**Tryptophan metabolites in feces of pregnant germ-free mice colonized by fecal microbiota transplant**

Germ-free female mice were colonized with a fecal microbiota transplant and followed through gestation. This group was fed standard chow as the control arm of a study testing the probiotic Lactobacillus plantarum. Their feces were measured with a targeted panel of tryptophan and its breakdown products. The panel covers both the host kynurenine route and the indole compounds that gut bacteria make from tryptophan.

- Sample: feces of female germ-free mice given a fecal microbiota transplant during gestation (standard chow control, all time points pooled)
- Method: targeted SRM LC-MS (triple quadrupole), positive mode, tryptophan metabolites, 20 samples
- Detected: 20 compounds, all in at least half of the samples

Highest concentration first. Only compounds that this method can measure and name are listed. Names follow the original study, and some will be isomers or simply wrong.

| rank | molecule | detected in |
| --- | --- | --- |
| 1 | Tryptophan | 20/20 |
| 2 | Indoleacetic acid | 20/20 |
| 3 | Indole | 20/20 |
| 4 | Kynurenic acid | 20/20 |
| 5 | Indole-3-carboxaldehyde | 20/20 |
| 6 | Picolinic acid | 17/20 |
| 7 | Indolelactic acid | 20/20 |
| 8 | Indolepropionic acid | 20/20 |
| 9 | Xanthurenic acid | 17/20 |
| 10 | Serine | 20/20 |
| 11 | Indole-3-carboxylic acid | 20/20 |
| 12 | Tryptophol | 20/20 |
| 13 | 2-Aminophenol | 20/20 |
| 14 | Kynurenine | 20/20 |
| 15 | 5-Hydroxyindoleacetic acid | 20/20 |
| 16 | Indoleacrylic acid | 20/20 |
| 17 | Tryptamine | 20/20 |
| 18 | Indole-3-acetamide | 20/20 |
| 19 | Nicotinamide | 16/20 |
| 20 | N-Acetylserotonin | 20/20 |

Free tryptophan is the most abundant compound in the panel. Indoleacetic acid and indole, both products of bacterial tryptophan metabolism, come next. Kynurenine itself is low, while its downstream product kynurenic acid is comparatively high.